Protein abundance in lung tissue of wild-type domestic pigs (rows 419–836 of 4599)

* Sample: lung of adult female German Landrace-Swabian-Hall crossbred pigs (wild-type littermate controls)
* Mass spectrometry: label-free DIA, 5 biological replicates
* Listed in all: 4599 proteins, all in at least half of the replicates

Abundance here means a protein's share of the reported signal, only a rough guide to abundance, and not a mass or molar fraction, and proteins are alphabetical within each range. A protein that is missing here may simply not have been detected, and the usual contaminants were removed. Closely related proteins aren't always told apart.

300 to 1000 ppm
Gene	Accession	Protein
CS	P00889	Citrate synthase, mitochondrial
GALM	Q9GKX6	Galactose mutarotase
LTA4H	F1SQR8	Leukotriene A(4) hydrolase
SPTB	A0A287A113	Spectrin beta chain

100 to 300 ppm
Symbol	Protein id	Protein
ABI1	A0A287BDG8	Abl interactor 1
ACADS	P79273	Short-chain specific acyl-CoA dehydrogenase, mitochondrial
ACAT1	I3LP02	Acetyl-CoA acetyltransferase 1
ACLY	F1S0N2	ATP-citrate synthase
ACP1	P81693	Low molecular weight phosphotyrosine protein phosphatase
ADD1	F1S8P9	Adducin 1
ADD3	A0A287BSU1	Adducin 3
ADH5	A0A287AZV4	S-(hydroxymethyl)glutathione dehydrogenase
ADIPOQ	A0A287AHI7	Adiponectin, C1Q and collagen domain containing
AGRN	A0A286ZS39	Agrin
AGT	F1RG45	Angiotensin 1-10
AHCY	Q710C4	Adenosylhomocysteinase
AIF1	P81076	Allograft inflammatory factor 1
AK1	P00571	Adenylate kinase isoenzyme 1
AK3	A0A5G2QPK4	GTP:AMP phosphotransferase AK3, mitochondrial
AKAP12	A0A287A3A3	A-kinase anchoring protein 12
AKR7A2	A0A5G2R0M9	Aldo_ket_red domain-containing protein
ALDH3A2	A0A287B9G0	Aldehyde dehydrogenase 3 family member A2
ANP32A	A0A5G2QJS5	LRRcap domain-containing protein
ANXA7	F1SU59	Annexin
AP2B1	A0A480V5W1	AP complex subunit beta
AP2S1	A0A5G2QYA7	AP complex subunit sigma
APEH	P19205	Acylamino-acid-releasing enzyme
APMAP	A0A287A6K7	Adipocyte plasma membrane-associated protein
APOE	P18650	Apolipoprotein E
APOH	A0A286ZFW3	Apolipoprotein H
APRT	F1S6K5	Adenine phosphoribosyltransferase
ARF4	A0A287A1M9	ADP ribosylation factor 4
ARHGAP1	A0A287AZG0	Rho GTPase activating protein 1
ARHGDIB	A0A287B0I3	Rho GDP dissociation inhibitor beta
ASPN	F1SUE4	Asporin
ATP1A1	P05024	Sodium/potassium-transporting ATPase subunit alpha-1
ATP2A2	P11607	Sarcoplasmic/endoplasmic reticulum calcium ATPase 2
ATP2B4	A0A287AKM2	Calcium-transporting ATPase
ATP5ME	Q9MYT8	ATP synthase F(0) complex subunit e, mitochondrial
ATP5MF	Q95339	ATP synthase F(0) complex subunit f, mitochondrial
ATP5PB	A0A5G2RAC9	ATP synthase subunit b
AVIL	I3LI80	Advillin
AZU1	P80015	Azurocidin
BASP1	A0A287ALA0	Uncharacterized protein
BGN	Q9GKQ6	Biglycan
BPGM	A0A286ZQ31	Phosphoglycerate mutase
BST1	A0A5G2QZ47	ADP-ribosyl cyclase/cyclic ADP-ribose hydrolase
C4A	A0A5G2QCL1	C4a anaphylatoxin
C4BPA	A0A287A7D4	Uncharacterized protein
C5	P01032	Complement C5a anaphylatoxin
CALCRL	Q8WN93	Calcitonin gene-related peptide type 1 receptor
CAMK2D	Q95266	Calcium/calmodulin-dependent protein kinase type II subunit delta
CAPG	A0A287B8B6	Macrophage-capping protein
CAPN1	P35750	Calpain-1 catalytic subunit
CARHSP1	I3LCU9	Calcium regulated heat stable protein 1
CCT2	A0A5G2QMG1	CCT-beta
CCT3	Q29068	T-complex protein 1 subunit gamma
CCT4	F1SQN1	T-complex protein 1 subunit delta
CCT6A	I3L9J4	Uncharacterized protein
CD34	A0A287AU48	CD34 molecule
CD59	O62680	CD59 glycoprotein
CD5L	A0A287AE58	CD5 molecule like
CD68	F1ST28	Macrosialin isoform A
CD74	A0A287B7S0	CD74 molecule
CD93	F1SAT8	Complement component C1q receptor
CDC37	Q684M6	Hsp90 chaperone protein kinase-targeting subunit
CES1	A0A5G2QHX2	Carboxylic ester hydrolase
CFH	A0A287BD18	Uncharacterized protein
CHMP4B	F1S4Z2	Uncharacterized protein
CKB	Q29594	Creatine kinase B-type
CLEC3B	F1SRC8	C-type lectin domain family 3 member B
CMPK1	Q29561	UMP-CMP kinase
COL12A1	A0A5G2QRX0	Collagen type XII alpha 1 chain
COL14A1	A0A5G2QE84	Collagen type XIV alpha 1 chain
COL5A1	F1S021	Collagen type V alpha 1 chain
COL6A5	A0A287BK35	Collagen type VI alpha 5 chain
COL6A6	A0A5G2R0Y2	Uncharacterized protein
COMMD2	F1SJN9	COMM domain containing 2
COMT	Q99028	Catechol O-methyltransferase
COX4I1	Q95283	Cytochrome c oxidase subunit 4 isoform 1, mitochondrial
COX5A	F1SJ34	Cytochrome c oxidase polypeptide Va
COX6B	A0A287A808	Cytochrome c oxidase subunit
CPNE3	A0A287A5A7	Copine 3
CRABP1	B3F0B7	Cellular retinoic acid-binding protein 1
CRYAB	Q7M2W6	Alpha-crystallin B chain
CRYZ	Q0MVN8	Quinone oxidoreductase
CTNNB1	F6QAP1	Catenin beta 1
CTSC	F1STR1	Cathepsin C
CTSS	A0A2C9F3B0	Cathepsin S
CTTN	A0A287AUL3	Cortactin
CYBRD1	B2ZPK1	Cytochrome b reductase 1
CYFIP2	A0A287BRC0	Cytoplasmic FMR1-interacting protein
CYP2B6B	A0A287AT24	Cytochrome P450 family 2 subfamily B member 6A
DAG1	Q29243	Dystroglycan 1
DARS1	A0A286ZYS2	Aspartate--tRNA ligase, cytoplasmic
DBNL	A0A287ADG1	Drebrin like
DCTN2	A0A5G2QD80	Dynactin subunit 2
DCXR	A0A286ZQ44	Dicarbonyl and L-xylulose reductase
DDX17	F1SKQ0	Uncharacterized protein
DHRS7	F1SSI2	Dehydrogenase/reductase 7
DHX9	K7GND3	DEAH box protein 9
DLAT	A0A5G2QK83	Acetyltransferase component of pyruvate dehydrogenase complex
DLD	P09623	Dihydrolipoyl dehydrogenase, mitochondrial
DNASE2	O62855	Deoxyribonuclease-2-alpha
DPYSL3	F1RLZ7	Dihydropyrimidinase like 3
DSTN	P60982	Destrin
DYNC1H1	A0A287B9W3	Uncharacterized protein
DYSF	A0A5G2QZY1	Dysferlin
EEF1B	P29412	Elongation factor 1-beta
EEF1D	A0A287BF97	Nicotinate phosphoribosyltransferase
EHD1	A0A5G2QIL8	EH domain containing 1
EHD3	A0A287B1T2	EH domain containing 3
EHD4	I3LDA5	EH domain containing 4
EIF2S1	P20460	Eukaryotic translation initiation factor 2 subunit 1
EIF4A1	A0A287A8V1	RNA helicase
EIF4A2	F6Q8Z7	RNA helicase
EIF4H	A0A480PPD4	Eukaryotic translation initiation factor 4H
EIF5A	A0A286ZJP7	eIF-5a domain-containing protein
EIF6	A0A5G2R117	Eukaryotic translation initiation factor 6
ELAVL1	D3K5N7	ELAV-like protein
ELOB	F1SUG4	Ubiquitin-like domain-containing protein
EMD	A0A0U2ETD0	Emerin
EML2	A0A286ZNW1	EMAP like 2
ENTPD1	Q9MYU4	Ectonucleoside triphosphate diphosphohydrolase 1
EPB41	A0A287A0X7	Protein 4.1
EPB41L2	A0A287BFZ2	Erythrocyte membrane protein band 4.1 like 2
EPB42	A0A5G2R1B9	Erythrocyte membrane protein band 4.2
EPHX1	P79381	Epoxide hydrolase 1
ERP29	F1RJM2	Endoplasmic reticulum resident protein 29
ESAM	F1S798	Endothelial cell adhesion molecule
ESYT1	A0A5G2R0L8	Extended synaptotagmin 1
ETFA	A0A287A4T2	Electron transfer flavoprotein subunit alpha
ETFB	Q6UAQ8	Electron transfer flavoprotein subunit beta
ETHE1	F1RMV5	ETHE1 persulfide dioxygenase
F11R	A0A5G2QYR6	Junctional adhesion molecule 1
FASN	I3LCW1	Fatty acid synthase
FCER1G	Q9XSZ6	High affinity immunoglobulin epsilon receptor subunit gamma
FDPS	D0G6X4	Farnesyl diphosphate synthase
FH	P10173	Fumarate hydratase, mitochondrial
FKBP2	A0A287ACX4	Peptidylprolyl isomerase
FLNC	A0A286ZRX8	Filamin C
FLOT1	Q767L6	Flotillin-1
FLOT2	A0A480TGV2	Flotillin
FSCN1	I3LKF3	Fascin
FTL	P19133	Ferritin light chain
FUS	K7GSY7	FUS RNA binding protein
GALK1	A0A5G2QDU1	Galactokinase 1
GANAB	P79403	Neutral alpha-glucosidase AB
GATD3A	I3LJ05	Glutamine amidotransferase class 1 domain containing 3
GBE1	A0A480PP98	1,4-alpha-glucan branching enzyme
GIMAP4	A0A286ZV97	GTPase, IMAP family member 4
GLRX	P12309	Glutaredoxin-1
GMFG	A0A5G2RDQ8	Glia maturation factor gamma
GNA11	Q2XSV9	Guanine nucleotide-binding protein subunit alpha-11
GNAI2	A0A287B697	G protein subunit alpha i2
GNAI3	Q06AS8	G protein subunit alpha i3
GNAQ	Q2PKF4	Guanine nucleotide-binding protein G(q) subunit alpha
GNAS	P29797	Guanine nucleotide-binding protein G(s) subunit alpha
GNB2	F2Z4Z8	G protein subunit beta 2
GPATCH8	F1RQY8	Integrin_alpha2 domain-containing protein
GPD1L	I3LLU0	Glycerol-3-phosphate dehydrogenase
GPX3	A0A287AIJ3	Glutathione peroxidase
GRB2	B6E241	Growth factor receptor bound protein 2
GSR	A0A5G2QCB4	Glutathione reductase
GSTM3	F1S605	Glutathione S-transferase
GYG1	A0A286ZUI9	Glycogenin 1
H1-0	A0A287BQW3	Histone H1.0
HADHA	Q29554	Trifunctional enzyme subunit alpha, mitochondrial
HCLS1	A0A5G2RI34	Hematopoietic cell-specific Lyn substrate 1
HEBP1	Q5ISC6	Heme-binding protein 1
HGS	A0A286ZKS6	Hepatocyte growth factor-regulated tyrosine kinase substrate
HIBADH	A0A5G2QR28	3-hydroxyisobutyrate dehydrogenase, mitochondrial
HINT1	F1RKI3	Histidine triad nucleotide binding protein 1
HK1	A0A287A1G6	Hexokinase
HMOX1	P32394	Heme oxygenase 1
HNRNPAB	A0A287BMB6	Uncharacterized protein
HNRNPF	F1RG16	Heterogeneous nuclear ribonucleoprotein F
HNRNPH1	A0A287BL05	Heterogeneous nuclear ribonucleoprotein H1
HNRNPH3	A0A5K1TZB6	Heterogeneous nuclear ribonucleoprotein H3
HNRNPL	A0A287AJX7	Uncharacterized protein
HNRNPR	M3V815	Heterogeneous nuclear ribonucleoprotein R
HOPX	Q8MJD6	Homeodomain-only protein
HP1BP3	F1SU06	Heterochromatin protein 1-binding protein 3
HPRT1	Q45FY6	Hypoxanthine-guanine phosphoribosyltransferase
HSD11B1	F1SF47	Corticosteroid 11-beta-dehydrogenase isozyme 1
HSD17B10	K7GP28	Hydroxysteroid 17-beta dehydrogenase 10
HSD17B12	I3LJY8	Hydroxysteroid 17-beta dehydrogenase 12
HSPA12B	F1S8C1	Uncharacterized protein
HSPA9	A0A287ADJ2	75 kDa glucose-regulated protein
IDH1	A0A287A8M1	Isocitrate dehydrogenase
IDH3A	P56471	Isocitrate dehydrogenase [NAD] subunit alpha, mitochondrial
IGBP1	K7GQ35	Uncharacterized protein
ILF2	K7GS49	Interleukin enhancer binding factor 2
ILF3	K7GL83	Interleukin enhancer binding factor 3
IMPA1	O77591	Inositol monophosphatase 1
ITGA8	F1RW86	Integrin subunit alpha 8
ITGB2	P53714	Integrin beta-2
ITGB5	A0A287AZ66	Integrin beta
ITIH2	O02668	Inter-alpha-trypsin inhibitor heavy chain H2
KANK2	A0A286ZUD9	KN motif and ankyrin repeat domains 2
KCTD12	F1RHE6	Potassium channel tetramerization domain containing 12
KHDRBS1	I3LP11	KH RNA binding domain containing, signal transduction associated 1
KHSRP	A0A286ZY30	KH-type splicing regulatory protein
KRT7	A0A287AG48	Keratin 7
LAMA4	F1RZM4	Uncharacterized protein
LAMB1	F1SAE9	Laminin subunit beta 1
LANCL1	A0A286ZXU8	LanC like 1
LGALS13	B7U2G5	Galectin
LIMS1	A0A287BTD0	LIM and senescent cell antigen-like-containing domain protein
LMCD1	Q5PXT2	LIM and cysteine-rich domains protein 1
LMO7	A0A286ZVE6	LIM domain 7
LOC100520329	A0A286ZI83	Amine oxidase
LOC100523668	A0A287AUT0	GB1/RHD3-type G domain-containing protein
LOC100524873	F1S3W0	Cytochrome b-c1 complex subunit 6
LOC100525572	A0A5G2QZG3	Ig-like domain-containing protein
LOC100736951	F1SNU4	15 kDa protein B-like
LOC110258323	A0A286ZP11	Protein S100
LOC396684	A0A287BM11	SERPIN domain-containing protein
LSM8	F2Z5P9	U6 snRNA-associated Sm-like protein LSm8
MACF1	A0A287AEG1	Microtubule actin crosslinking factor 1
MACROH2A1	A0A480LAQ9	Core histone macro-H2A
MAPK1	A0A286ZPF5	Mitogen-activated protein kinase
MAPK3	A0A5G2QCY4	Mitogen-activated protein kinase
MAPRE1	A0A286ZPA2	APC-binding protein EB1
MATR3	A0A286ZLA4	Uncharacterized protein
MECP2	A0A5G2QE26	Methyl-CpG-binding protein 2
MFAP2	A0A287AAB8	Microfibril associated protein 2
MTAP	F1SNK3	S-methyl-5'-thioadenosine phosphorylase
MTPN	K9IVW4	Myotrophin
MVP	I3LQ79	Major vault protein
MYADM	A0A5G2QYN7	Myeloid associated differentiation marker
MYO1D	A0A287ARN5	Myosin ID
MYOF	A0A287BPY3	Myoferlin
NANS	A0A287A8X8	LRRcap domain-containing protein
NAP1L1	F1SGD7	Nucleosome assembly protein 1 like 1
NAXD	A0A480VIL3	ATP-dependent (S)-NAD(P)H-hydrate dehydratase
NAXE	Q0PIT9	NAD(P)H-hydrate epimerase
NCBP1	A0A5G2QS54	Nuclear cap binding protein subunit 1
NCSTN	A0A286ZSI3	Nicastrin
NDRG1	A0A287BKE2	N-myc downstream-regulated gene 1 protein
NDRG2	A0A480ZBJ4	Protein NDRG2
NEXN	A0A5G2R2Q2	Nexilin F-actin binding protein
NIBAN2	A0A287BEJ3	Niban apoptosis regulator 2
NIT2	F1SKY2	Omega-amidase NIT2
NME1	A0A287AS29	Nucleoside diphosphate kinase
NPC2	O97763	NPC intracellular cholesterol transporter 2
NPEPPS	A0A5G2QES1	Aminopeptidase
NQO2	A0A287AQM9	N-ribosyldihydronicotinamide:quinone reductase 2
NSF	A0A5G2R0I8	Vesicle-fusing ATPase
NSFL1C	A0A5G2R8G1	NSFL1 cofactor p47
NUDT3	A0A5G2QEC7	S10_plectin domain-containing protein
NUTF2	A0A287A021	Nuclear transport factor 2
OSTF1	Q8MJ49	Osteoclast-stimulating factor 1
PA2G4	A0A286ZYQ6	Peptidase_M24 domain-containing protein
PABPC1	F2Z557	Polyadenylate-binding protein
PACSIN2	A0A287A178	Protein kinase C and casein kinase substrate in neurons 2
PAFAH1B3	F1RGI2	Platelet activating factor acetylhydrolase 1b catalytic subunit 3
PALLD	F1RIW3	Palladin isoform X1
PARVB	A0A5G2QZ66	Parvin beta
PCBP2	A0A287BHL0	Uncharacterized protein
PCMT1	P80895	Protein-L-isoaspartate(D-aspartate) O-methyltransferase
PDCD10	A0A480LEG9	Programmed cell death 10
PDCD6IP	A0A287A5B4	BRO1 domain-containing protein
PDHB	A0A5G2QSU5	Pyruvate dehydrogenase E1 component subunit beta
PDIA4	F1SAD9	Protein disulfide-isomerase
PDLIM5	A0A287A1G4	PDZ and LIM domain 5
PDLIM7	A0A287BEH6	PDZ and LIM domain 7
PEPD	A0A5G2QW46	Peptidase D
PFKP	F1RX49	ATP-dependent 6-phosphofructokinase
PGLS	A0A287APK0	6-phosphogluconolactonase
PGM1	F1S814	Phosphoglucomutase 1
PGM2	F1S4K7	Phosphoglucomutase 2
PHB	F2Z543	Prohibitin
PHB2	A0A287A7F6	Prohibitin
PIGR	Q29244	Polymeric immunoglobulin receptor
PLEK	F1SJ07	Pleckstrin
PLG	P06867	Plasminogen
PLP2	F1RW43	MARVEL domain-containing protein
PLS1	A0A287BI79	Plastin 1
PNP	A0A287A2Y1	Purine nucleoside phosphorylase
PODN	A0A286ZQN2	LRRNT domain-containing protein
PPM1F	F1RL04	Protein phosphatase, Mg2+/Mn2+ dependent 1F
PPP1CB	P61292	Serine/threonine-protein phosphatase PP1-beta catalytic subunit
PRDX3	A0A5G2QKD9	Peroxiredoxin 3
PRKAR1A	P07802	cAMP-dependent protein kinase type I-alpha regulatory subunit
PRKAR2A	P05207	cAMP-dependent protein kinase type II-alpha regulatory subunit
PRKCSH	F1S596	Glucosidase 2 subunit beta
PROS1	A0A5G2R7T8	Vitamin K-dependent protein S
PRPF19	A0A5G2QU20	Pre-mRNA-processing factor 19
PSMA2	I3LAB6	Proteasome subunit alpha type
PSMA3	A0A5G2R2Y1	Proteasome subunit alpha type
PSMA5	F2Z5K2	Proteasome subunit alpha type-5
PSMA7	A0A287AT18	Proteasome subunit alpha type
PSMB1	A0A287BPP9	Proteasome subunit beta
PSMB6	F1RFV5	Proteasome subunit beta
PSMB7	A1XQU1	Proteasome subunit beta type-7
PSMB9	Q2PYM7	Proteasome subunit beta
PSMC3	A0A5G2Q9I2	AAA domain-containing protein
PSMD5	A0A480QIP5	26S proteasome non-ATPase regulatory subunit 5
PSMD7	A0A287AEH0	Proteasome 26S subunit, non-ATPase 7
PTBP1	Q29099	Polypyrimidine tract-binding protein 1
PTGES3	F1SL99	Prostaglandin E synthase 3
PTGR1	Q29073	Prostaglandin reductase 1
PTPA	F1RR44	Serine/threonine-protein phosphatase 2A activator
PYGL	A0A287AL94	Alpha-1,4 glucan phosphorylase
QDPR	Q8MJ30	Dihydropteridine reductase
RAB11B	F2Z5J9	Uncharacterized protein
RAB35	A0A287BFE6	RAB35, member RAS oncogene family
RAB5C	A0A287BN36	RAB5C, member RAS oncogene family
RAC1	A0A287B4G4	Rac family small GTPase 1
RAC2	A0A5G2R1K1	Rac family small GTPase 2
RAMP2	Q867B9	Receptor activity modifying protein 2
RBM14	A0A287B401	RNA binding motif protein 14
RBMX	F1RQ90	RNA-binding motif protein, X chromosome isoform 1
RNH1	P10775	Ribonuclease inhibitor
RNPEP	A0A287AM26	Aminopeptidase B isoform a
RPL10A	P53027	Large ribosomal subunit protein uL1
RPL11	Q29205	Large ribosomal subunit protein uL5
RPL12	A0A5G2R3M1	60S ribosomal protein L12
RPL15	P79324	Large ribosomal subunit protein eL15
RPL19	A0A286ZL26	Ribosomal protein L19
RPL30	A0A287B6Y1	60S ribosomal protein L30
RPL31	P62901	Large ribosomal subunit protein eL31
RPL38	A0A287AE36	60S ribosomal protein L38
RPN1	Q9GMB0	Dolichyl-diphosphooligosaccharide--protein glycosyltransferase subunit 1
RPN2	Q9GL01	Dolichyl-diphosphooligosaccharide--protein glycosyltransferase subunit 2
RPS12	P46405	Small ribosomal subunit protein eS12
RPS13	P62279	Small ribosomal subunit protein uS15
RPS15A	A0A287ADE6	40S ribosomal protein S15a
RPS16	Q29201	Small ribosomal subunit protein uS9
RPS18	P62272	Small ribosomal subunit protein uS13
RPS19	Q29308	Small ribosomal subunit protein eS19
RPS2	A0A287ASU4	40S ribosomal protein S2
RPS25	F2Z5G8	40S ribosomal protein S25
RPS26	P49171	Small ribosomal subunit protein eS26
RPS3A	F2Z5C7	40S ribosomal protein S3a
RPS4X	A0A287B771	40S ribosomal protein S4
RPS6	F2Z5Q6	40S ribosomal protein S6
RPS8	F2Z5F5	40S ribosomal protein S8
S100A11	P31950	Protein S100-A11
S100A4	F1SFV7	Protein S100
SARNP	A0A480SMR3	SAP domain-containing ribonucleoprotein
SARS1	A0A287BJI6	Seryl-tRNA synthetase
SCAMP2	A0A287AXL2	Secretory carrier-associated membrane protein
SCARB2	A0A5G2QEC5	Scavenger receptor class B member 2
SCPEP1	F1RSC3	Carboxypeptidase
SDHA	Q0QF01	Succinate dehydrogenase [ubiquinone] flavoprotein subunit, mitochondrial
SDHB	Q007T0	Succinate dehydrogenase [ubiquinone] iron-sulfur subunit, mitochondrial
SEPTIN11	A0A287AFS4	Septin
SEPTIN2	F1SIP0	Septin
SEPTIN9	A0A5G2QMI6	Septin 9
SERPINB6	A0A286ZRF3	Serpin family B member 6
SERPINC1	A0A5G2QUE0	Antithrombin-III
SERPIND1	F1RKY2	Serpin family D member 1
SERPINH1	A0A286ZRU9	Collagen-binding protein
SIPA1	F1RRK2	Signal-induced proliferation-associated 1
SKP1	A0A287ARU4	S-phase kinase-associated protein 1
SLC25A24	F6Q4L6	Solute carrier family 25 member 24
SLC25A6	Q6QRN9	ADP/ATP translocase 3
SLC2A3	O62787	Solute carrier family 2, facilitated glucose transporter member 3
SLC44A2	F1S584	Choline transporter-like protein 2
SLC9A3R1	B8XH67	Na(+)/H(+) exchange regulatory cofactor NHE-RF
SLC9A3R2	B6EAV5	Na(+)/H(+) exchange regulatory cofactor NHE-RF
SNAP23	A0A287AHK8	Synaptosomal-associated protein
SNCG	A7YX24	Gamma-synuclein
SND1	A0A5G2QLY5	Staphylococcal nuclease domain-containing protein
SNRPD3	A0A5G2QV25	Small nuclear ribonucleoprotein Sm D3
SNRPN	I3LBT8	Small nuclear ribonucleoprotein-associated protein
SNTB1	F1S288	Syntrophin beta 1
SORBS3	F1RMA6	Sorbin and SH3 domain containing 3
SPAG8	A0A287BA79	Sperm associated antigen 8
SPCS3	A0A287BQE3	Signal peptidase complex subunit 3
SPR	A0A286ZKH3	Sepiapterin reductase
SRSF7	A0A287ASZ5	Serine and arginine rich splicing factor 7
SSR1	A0A5G2QG70	Signal sequence receptor subunit alpha
STAT1	Q764M5	Signal transducer and activator of transcription 1
STX7	A0A5G2QD51	Syntaxin 7
SUCLG2	P53590	Succinate--CoA ligase [GDP-forming] subunit beta, mitochondrial
SUN2	A0A286ZN31	Sad1 and UNC84 domain containing 2
SURF4	A0A286ZQW5	Surfeit locus protein 4
SYNCRIP	A0A287AQG4	Uncharacterized protein
TCP1	F1SB63	CCT-alpha
TES	Q2QLE3	Testin
TFG	A0A287AB01	Trafficking from ER to golgi regulator
TGFB1I1	A0A287A5A2	Transforming growth factor beta-1-induced transcript 1 protein
TINAGL1	A0A287ANT6	Tubulointerstitial nephritis antigen like 1
TMED10	A0A286ZV95	Transmembrane emp24 domain-containing protein 10
TMED2	F2Z501	GOLD domain-containing protein
TMED9	A0A287BIX0	GOLD domain-containing protein
TMEM109	A0A5G2RAI4	Transmembrane protein 109
TMEM43	F1SPI1	Transmembrane protein 43
TMOD3	A0A287A5S6	Tropomodulin 3
TNC	Q29116	Tenascin
TPD52L2	A0A287B0P4	TPD52 like 2
TPM2	A0A287AD38	Tropomyosin 2
TPT1	P61288	Translationally-controlled tumor protein
TRA2B	A0A287B7C6	Transformer 2 beta homolog
TST	A0A287BPT5	Sulfurtransferase
TUBB1	A5GFX6	Tubulin beta chain
TUFM	F1RFI1	Elongation factor Tu
TXNL1	A0A287BP50	Thioredoxin like 1
U2AF1	A0A287AGI3	Splicing factor U2AF 35 kDa subunit
U2AF2	A0A481APG3	U2 snRNP auxiliary factor large subunit
UBE2L3	B8Y648	UBC core domain-containing protein
UGP2	P79303	UTP--glucose-1-phosphate uridylyltransferase
UQCRC1	A0A287A558	Ubiquinol-cytochrome c reductase core protein 1
USO1	A0A5G2R5V7	USO1 vesicle transport factor
USP5	A0A5G2R3H5	Ubiquitin carboxyl-terminal hydrolase
UTRN	A0A5G2QSI7	Uncharacterized protein
VDAC3	Q29380	Non-selective voltage-gated ion channel VDAC3
VPS26A	A0A5G2R334	VPS26, retromer complex component A
VPS29	A0A5G2QIE0	Vacuolar protein sorting-associated protein 29
VPS35	A0A5G2QTZ1	Vacuolar protein sorting-associated protein 35
VTN	P48819	Vitronectin
VWA1	A0A287BKP9	von Willebrand factor A domain containing 1
WBP2	A0A5G2RCN8	WW domain binding protein 2
YAP1	A0A286ZNK4	Yes1 associated transcriptional regulator
YBX1	I3LFV4	Y-box binding protein 1